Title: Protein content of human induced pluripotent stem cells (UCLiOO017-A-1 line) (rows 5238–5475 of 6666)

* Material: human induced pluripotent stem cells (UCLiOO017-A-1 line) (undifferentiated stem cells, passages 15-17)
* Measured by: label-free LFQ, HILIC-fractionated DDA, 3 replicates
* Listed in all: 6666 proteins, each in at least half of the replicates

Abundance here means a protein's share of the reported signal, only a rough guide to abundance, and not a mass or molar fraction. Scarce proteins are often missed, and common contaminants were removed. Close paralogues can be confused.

Rank	Gene	Accession	Name	Abundance (ppm)
5238	TBC1D22B	Q9NU19	TBC1 domain family member 22B	10
5239	PLEKHA6	Q9Y2H5	Pleckstrin homology domain-containing family A member 6	10
5240	DDX59	Q5T1V6	Probable ATP-dependent RNA helicase DDX59	10
5241	SLC7A1	P30825	High affinity cationic amino acid transporter 1	10
5242	ABL2	P42684	Tyrosine-protein kinase ABL2	10
5243	FABP6	P51161	Gastrotropin	10
5244	URGCP	Q8TCY9	Up-regulator of cell proliferation	10
5245	TAF6L	Q9Y6J9	TAF6-like RNA polymerase II p300/CBP-associated factor-associated factor 65 kDa subunit 6L	10
5246	COX15	Q7KZN9	Heme A synthase COX15	10
5247	HOMER2	Q9NSB8	Homer protein homolog 2	10
5248	TMEM192	Q8IY95	Transmembrane protein 192	10
5249	CHMP6	Q96FZ7	Charged multivesicular body protein 6	10
5250	ELP4	Q96EB1	Elongator complex protein 4	10
5251	NDUFAF4	Q9P032	NADH dehydrogenase [ubiquinone] 1 alpha subcomplex assembly factor 4	10
5252	FAM234B	A2RU67	Protein FAM234B	10
5253	SPP1	P10451	Osteopontin	10
5254	INO80	Q9ULG1	Chromatin-remodeling ATPase INO80	10
5255	AEBP2	Q6ZN18	Zinc finger protein AEBP2	10
5256	CAAP1	Q9H8G2	Caspase activity and apoptosis inhibitor 1	10
5257	CCDC93	Q567U6	Coiled-coil domain-containing protein 93	10
5258	CGAS	Q8N884	Cyclic GMP-AMP synthase	10
5259	PLCL2	Q9UPR0	Inactive phospholipase C-like protein 2	10
5260	RPL37	P61927	Large ribosomal subunit protein eL37	10
5261	CHAC2	Q8WUX2	Glutathione-specific gamma-glutamylcyclotransferase 2	10
5262	PIAS1	O75925	E3 SUMO-protein ligase PIAS1	10
5263	LENG1	Q96BZ8	Leukocyte receptor cluster member 1	10
5264	CLK3	P49761	Dual specificity protein kinase CLK3	10
5265	ZNF208	O43345	Zinc finger protein 208	10
5266	RAP2C	Q9Y3L5	Ras-related protein Rap-2c	10
5267	MRS2	Q9HD23	Magnesium transporter MRS2 homolog, mitochondrial	10
5268	SCAI	Q8N9R8	Protein SCAI	10
5269	DCP2	Q8IU60	m7GpppN-mRNA hydrolase	9.9
5270	BLOC1S5	Q8TDH9	Biogenesis of lysosome-related organelles complex 1 subunit 5	9.9
5271	TRAF6	Q9Y4K3	TNF receptor-associated factor 6	9.9
5272	SLC20A2	Q08357	Sodium-dependent phosphate transporter 2	9.9
5273	SYN3	O14994	Synapsin-3	9.9
5274	ATG7	O95352	Ubiquitin-like modifier-activating enzyme ATG7	9.9
5275	WDR76	Q9H967	WD repeat-containing protein 76	9.9
5276	ZNF292	O60281	Zinc finger protein 292	9.9
5277	HEPH	Q9BQS7	Hephaestin	9.9
5278	TANGO6	Q9C0B7	Transport and Golgi organization protein 6 homolog	9.9
5279	ELP5	Q8TE02	Elongator complex protein 5	9.9
5280	FBXL18	Q96ME1	F-box/LRR-repeat protein 18	9.9
5281	NRBF2	Q96F24	Nuclear receptor-binding factor 2	9.8
5282	DHRS11	Q6UWP2	Dehydrogenase/reductase SDR family member 11	9.8
5283	DNAJC16	Q9Y2G8	DnaJ homolog subfamily C member 16	9.8
5284	CNOT8	Q9UFF9	CCR4-NOT transcription complex subunit 8	9.8
5285	POLE2	P56282	DNA polymerase epsilon subunit 2	9.8
5286	CAMK2D	E9PBG7	calcium/calmodulin-dependent protein kinase	9.8
5287	ZMYND11	Q15326	Zinc finger MYND domain-containing protein 11	9.8
5288	C19orf47	Q8N9M1	Uncharacterized protein C19orf47	9.8
5289	MTHFR	P42898	Methylenetetrahydrofolate reductase (NADPH)	9.8
5290	ERICH1	Q86X53	Glutamate-rich protein 1	9.8
5291	ARSA	P15289	Arylsulfatase A	9.8
5292	RAB12	Q6IQ22	Ras-related protein Rab-12	9.8
5293	PPP2R3B	Q9Y5P8	Serine/threonine-protein phosphatase 2A regulatory subunit B'' subunit beta	9.8
5294	NOL4L	Q96MY1	Nucleolar protein 4-like	9.8
5295	CCNH	P51946	Cyclin-H	9.8
5296	BORCS6	Q96GS4	BLOC-1-related complex subunit 6	9.7
5297	ARB2A	Q8WUF8	Cotranscriptional regulator ARB2A	9.7
5298	EI24	O14681	Etoposide-induced protein 2.4 homolog	9.7
5299	SRXN1	Q9BYN0	Sulfiredoxin-1	9.7
5300	PTP4A2	Q12974	Protein tyrosine phosphatase type IVA 2	9.7
5301	GID4	Q8IVV7	Glucose-induced degradation protein 4 homolog	9.7
5302	GPAT4	Q86UL3	Glycerol-3-phosphate acyltransferase 4	9.7
5303	SP2	Q02086	Transcription factor Sp2	9.7
5304	SH3GL3	Q99963	Endophilin-A3	9.7
5305	CTSH	P09668	Pro-cathepsin H	9.7
5306	BMP2K	Q9NSY1	BMP-2-inducible protein kinase	9.7
5307	SURF1	Q15526	Surfeit locus protein 1	9.6
5308	KTI12	Q96EK9	Protein KTI12 homolog	9.6
5309	AGPAT1	Q99943	1-acyl-sn-glycerol-3-phosphate acyltransferase alpha	9.6
5310	PEX3	P56589	Peroxisomal biogenesis factor 3	9.6
5311	SHKBP1	Q8TBC3	SH3KBP1-binding protein 1	9.6
5312	TOMM6	Q96B49	Mitochondrial import receptor subunit TOM6 homolog	9.6
5313	PACSIN1	Q9BY11	Protein kinase C and casein kinase substrate in neurons protein 1	9.6
5314	VAMP7	P51809	Vesicle-associated membrane protein 7	9.6
5315	TRIM56	Q9BRZ2	E3 ubiquitin-protein ligase TRIM56	9.5
5316	ATF6	P18850	Cyclic AMP-dependent transcription factor ATF-6 alpha	9.5
5317	B3GLCT	Q6Y288	Beta-1,3-glucosyltransferase	9.5
5318	BLOC1S1	P78537	Biogenesis of lysosome-related organelles complex 1 subunit 1	9.5
5319	EIF2AK3	Q9NZJ5	Eukaryotic translation initiation factor 2-alpha kinase 3	9.5
5320	FKBP1B	P68106	Peptidyl-prolyl cis-trans isomerase FKBP1B	9.5
5321	FAM20B	O75063	Glycosaminoglycan xylosylkinase	9.5
5322	NKIRAS2	Q9NYR9	NF-kappa-B inhibitor-interacting Ras-like protein 2	9.5
5323	EAPP	Q56P03	E2F-associated phosphoprotein	9.5
5324	GOLGA7	Q7Z5G4	Golgin subfamily A member 7	9.5
5325	ZNF268	Q14587	Zinc finger protein 268	9.5
5326	SPICE1	Q8N0Z3	Spindle and centriole-associated protein 1	9.4
5327	SNX7	Q9UNH6	Sorting nexin-7	9.4
5328	TET1	Q8NFU7	Methylcytosine dioxygenase TET1	9.4
5329	RUNX1T1	Q06455	Protein CBFA2T1	9.4
5330	SNUPN	O95149	Snurportin-1	9.4
5331	FKBP14	Q9NWM8	Peptidyl-prolyl cis-trans isomerase FKBP14	9.4
5332	COQ7	Q99807	NADPH-dependent 3-demethoxyubiquinone 3-hydroxylase, mitochondrial	9.4
5333	CNOT7	Q9UIV1	CCR4-NOT transcription complex subunit 7	9.4
5334	ARL2BP	Q9Y2Y0	ADP-ribosylation factor-like protein 2-binding protein	9.4
5335	HSF1	Q00613	Heat shock factor protein 1	9.4
5336	KBTBD4	Q9NVX7	Kelch repeat and BTB domain-containing protein 4	9.4
5337	LEFTY1/LEFTY2	O75610	Left-right determination factor 1	9.4
5338	SLC26A6	Q9BXS9	Solute carrier family 26 member 6	9.4
5339	VPS52	Q8N1B4	Vacuolar protein sorting-associated protein 52 homolog	9.4
5340	RAB11FIP4	Q86YS3	Rab11 family-interacting protein 4	9.3
5341	BOLA3	Q53S33	BolA-like protein 3	9.3
5342	ABR	Q12979	Active breakpoint cluster region-related protein	9.3
5343	NPAT	Q14207	Protein NPAT	9.3
5344	GLIPR2	Q9H4G4	Golgi-associated plant pathogenesis-related protein 1	9.3
5345	SOX11	P35716	Transcription factor SOX-11	9.3
5346	TADA1	Q96BN2	Transcriptional adapter 1	9.3
5347	TMED1	Q13445	Transmembrane emp24 domain-containing protein 1	9.3
5348	TEX264	Q9Y6I9	Testis-expressed protein 264	9.3
5349	NDUFA11	Q86Y39	NADH dehydrogenase [ubiquinone] 1 alpha subcomplex subunit 11	9.3
5350	DRAP1	Q14919	Dr1-associated corepressor	9.3
5351	MLLT1	Q03111	Protein ENL	9.2
5352	NARF	Q9UHQ1	Nuclear prelamin A recognition factor	9.2
5353	SCAP	Q12770	Sterol regulatory element-binding protein cleavage-activating protein	9.2
5354	SEZ6L2	Q6UXD5	Seizure 6-like protein 2	9.2
5355	PDZD8	Q8NEN9	PDZ domain-containing protein 8	9.2
5356	ZNRF2	Q8NHG8	E3 ubiquitin-protein ligase ZNRF2	9.2
5357	RPUSD3	Q6P087	Mitochondrial mRNA pseudouridine synthase RPUSD3	9.2
5358	UBE2F	Q969M7	NEDD8-conjugating enzyme UBE2F	9.2
5359	RLF	Q13129	Zinc finger protein Rlf	9.2
5360	RWDD4	Q6NW29	RWD domain-containing protein 4	9.2
5361	TIMM10B	Q9Y5J6	Mitochondrial import inner membrane translocase subunit Tim10 B	9.2
5362	GBA2	Q9HCG7	Non-lysosomal glucosylceramidase	9.2
5363	BICD1	Q96G01	Protein bicaudal D homolog 1	9.1
5364	RMND1	Q9NWS8	Required for meiotic nuclear division protein 1 homolog	9.1
5365	PTMS	P20962	Parathymosin	9.1
5366	NSUN4	Q96CB9	5-cytosine rRNA methyltransferase NSUN4	9.1
5367	FOXI3/FOXI2/FOXI1	A8MTJ6	Forkhead box protein I3	9.1
5368	IRF6	O14896	Interferon regulatory factor 6	9.1
5369	VPS72	Q15906	Vacuolar protein sorting-associated protein 72 homolog	9.1
5370	CACHD1	Q5VU97	VWFA and cache domain-containing protein 1	9.1
5371	MARS2	Q96GW9	Methionine--tRNA ligase, mitochondrial	9.1
5372	SCG3	Q8WXD2	Secretogranin-3	9.1
5373	RAB17	Q9H0T7	Ras-related protein Rab-17	9.1
5374	HDAC6	Q9UBN7	Protein deacetylase HDAC6	9
5375	RAB6B	Q9NRW1	Ras-related protein Rab-6B	9
5376	SCO2	O43819	Protein SCO2 homolog, mitochondrial	9
5377	STEAP3	Q658P3	Metalloreductase STEAP3	9
5378	PLXDC2	Q6UX71	Plexin domain-containing protein 2	9
5379	GGCX	P38435	Vitamin K-dependent gamma-carboxylase	9
5380	S100A9	P06702	Protein S100-A9	9
5381	PRUNE2	Q8WUY3	Protein prune homolog 2	9
5382	UCK1	Q9HA47	Uridine-cytidine kinase 1	9
5383	ZFYVE19	Q96K21	Abscission/NoCut checkpoint regulator	9
5384	CRY1	Q16526	Cryptochrome-1	9
5385	ASAP2	O43150	Arf-GAP with SH3 domain, ANK repeat and PH domain-containing protein 2	9
5386	C1GALT1C1	Q96EU7	C1GALT1-specific chaperone 1	9
5387	COL4A1	P02462	Collagen alpha-1(IV) chain	9
5388	NET1	Q7Z628	Neuroepithelial cell-transforming gene 1 protein	9
5389	STON2	Q8WXE9	Stonin-2	9
5390	QPCTL	Q9NXS2	Glutaminyl-peptide cyclotransferase-like protein	8.9
5391	KPTN	Q9Y664	KICSTOR complex protein kaptin	8.9
5392	COMMD9	Q9P000	COMM domain-containing protein 9	8.9
5393	ARHGAP32	A7KAX9	Rho GTPase-activating protein 32	8.9
5394	H7C0S8	H7C0S8	Argininosuccinate lyase	8.9
5395	ALAS1	P13196	5-aminolevulinate synthase, non-specific, mitochondrial	8.9
5396	AP3B2	Q13367	AP-3 complex subunit beta-2	8.9
5397	CA14	Q9ULX7	Carbonic anhydrase 14	8.9
5398	BCAP29	Q9UHQ4	B-cell receptor-associated protein 29	8.9
5399	CCDC186	Q7Z3E2	Coiled-coil domain-containing protein 186	8.9
5400	ICA1	Q05084	Islet cell autoantigen 1	8.9
5401	GPSM1	Q86YR5	G-protein-signaling modulator 1	8.9
5402	UBE2Z	Q9H832	Ubiquitin-conjugating enzyme E2 Z	8.8
5403	GBA1	P04062	Lysosomal acid glucosylceramidase	8.8
5404	MRPS18C	Q9Y3D5	Small ribosomal subunit protein bS18m	8.8
5405	RFK	Q969G6	Riboflavin kinase	8.8
5406	GPRC5B	Q9NZH0	G-protein coupled receptor family C group 5 member B	8.8
5407	SLC35B2	Q8TB61	Adenosine 3'-phospho 5'-phosphosulfate transporter 1	8.8
5408	ALKBH1	Q13686	Nucleic acid dioxygenase ALKBH1	8.8
5409	CCDC28A	Q8IWP9	Coiled-coil domain-containing protein 28A	8.8
5410	MALT1	Q9UDY8	Mucosa-associated lymphoid tissue lymphoma translocation protein 1	8.8
5411	SKA2	Q8WVK7	Spindle and kinetochore-associated protein 2	8.8
5412	NACAD	O15069	NAC-alpha domain-containing protein 1	8.8
5413	TYSND1	Q2T9J0	Peroxisomal leader peptide-processing protease	8.8
5414	PHF2	O75151	Lysine-specific demethylase PHF2	8.8
5415	VTI1A	Q96AJ9	Vesicle transport through interaction with t-SNAREs homolog 1A	8.8
5416	CNMD	O75829	Leukocyte cell-derived chemotaxin 1	8.8
5417	SUPT20H	Q8NEM7	Transcription factor SPT20 homolog	8.8
5418	NDUFB7	P17568	NADH dehydrogenase [ubiquinone] 1 beta subcomplex subunit 7	8.8
5419	CHPF	Q8IZ52	Chondroitin sulfate synthase 2	8.8
5420	JMY	Q8N9B5	Junction-mediating and -regulatory protein	8.8
5421	IFT81	Q8WYA0	Intraflagellar transport protein 81 homolog	8.8
5422	HDAC8	Q9BY41	Histone deacetylase 8	8.8
5423	C19orf25	Q9UFG5	UPF0449 protein C19orf25	8.7
5424	GTF2H2C/GTF2H2	Q6P1K8	General transcription factor IIH subunit 2-like protein	8.7
5425	RECQL5	O94762	ATP-dependent DNA helicase Q5	8.7
5426	INTS10	Q9NVR2	Integrator complex subunit 10	8.7
5427	MOCS3	O95396	Adenylyltransferase and sulfurtransferase MOCS3	8.7
5428	UNC13A	Q9UPW8	Protein unc-13 homolog A	8.7
5429	PUS7L	Q9H0K6	Pseudouridylate synthase PUS7L	8.7
5430	ABHD11	Q8NFV4	sn-1-specific diacylglycerol lipase ABHD11	8.7
5431	SELENON	Q9NZV5	Selenoprotein N	8.7
5432	SH3KBP1	Q96B97	SH3 domain-containing kinase-binding protein 1	8.7
5433	ARHGEF12	Q9NZN5	Rho guanine nucleotide exchange factor 12	8.7
5434	ATAD5	Q96QE3	ATPase family AAA domain-containing protein 5	8.7
5435	PICK1	Q9NRD5	PRKCA-binding protein	8.6
5436	CEP192	Q8TEP8	Centrosomal protein of 192 kDa	8.6
5437	AGAP3	Q96P47	Arf-GAP with GTPase, ANK repeat and PH domain-containing protein 3	8.6
5438	DCBLD2	Q96PD2	Discoidin, CUB and LCCL domain-containing protein 2	8.6
5439	DPY19L1	Q2PZI1	Protein C-mannosyl-transferase DPY19L1	8.6
5440	SLC5A6	Q9Y289	Sodium-dependent multivitamin transporter	8.6
5441	HDAC3	O15379	Histone deacetylase 3	8.6
5442	METTL8	Q9H825	tRNA N(3)-cytidine methyltransferase METTL8, mitochondrial	8.6
5443	DLG5	Q8TDM6	Disks large homolog 5	8.6
5444	DNM3	Q9UQ16	Dynamin-3	8.6
5445	MBP	P02686	Myelin basic protein	8.6
5446	DDX11/DDX11L8	Q96FC9	ATP-dependent DNA helicase DDX11	8.6
5447	CLYBL	Q8N0X4	Citramalyl-CoA lyase, mitochondrial	8.6
5448	KCTD10	Q9H3F6	BTB/POZ domain-containing adapter for CUL3-mediated RhoA degradation protein 3	8.6
5449	ABHD4	Q8TB40	(Lyso)-N-acylphosphatidylethanolamine lipase	8.5
5450	FCHO2	Q0JRZ9	F-BAR domain only protein 2	8.5
5451	ZC3H10	Q96K80	Zinc finger CCCH domain-containing protein 10	8.5
5452	CHMP3	Q9Y3E7	Charged multivesicular body protein 3	8.5
5453	RMI1	Q9H9A7	RecQ-mediated genome instability protein 1	8.5
5454	LMO4	P61968	LIM domain transcription factor LMO4	8.5
5455	FASTKD1	Q53R41	FAST kinase domain-containing protein 1, mitochondrial	8.5
5456	ZCCHC7	Q8N3Z6	Zinc finger CCHC domain-containing protein 7	8.5
5457	CEP135	Q66GS9	Centrosomal protein of 135 kDa	8.5
5458	SUFU	Q9UMX1	Suppressor of fused homolog	8.5
5459	FBXO7	Q9Y3I1	F-box only protein 7	8.5
5460	ZDHHC5	Q9C0B5	Palmitoyltransferase ZDHHC5	8.5
5461	RESF1	Q9HCM1	Retroelement silencing factor 1	8.5
5462	DNAJB2	P25686	DnaJ homolog subfamily B member 2	8.4
5463	SARDH	Q9UL12	Sarcosine dehydrogenase, mitochondrial	8.4
5464	UBL5	Q9BZL1	Ubiquitin-like protein 5	8.4
5465	FARS2	O95363	Phenylalanine--tRNA ligase, mitochondrial	8.4
5466	YRDC	Q86U90	Threonylcarbamoyl-AMP synthase	8.4
5467	COQ6	Q9Y2Z9	Ubiquinone biosynthesis monooxygenase COQ6, mitochondrial	8.4
5468	HS1BP3	Q53T59	HCLS1-binding protein 3	8.4
5469	AKTIP	Q9H8T0	AKT-interacting protein	8.4
5470	FGFR4	P22455	Fibroblast growth factor receptor 4	8.4
5471	CINP	Q9BW66	Cyclin-dependent kinase 2-interacting protein	8.4
5472	MUL1	Q969V5	Mitochondrial ubiquitin ligase activator of NFKB 1	8.4
5473	DMD	P11532	Dystrophin	8.4
5474	ZC3H8	Q8N5P1	Zinc finger CCCH domain-containing protein 8	8.4
5475	TMEM132A	Q24JP5	Transmembrane protein 132A	8.4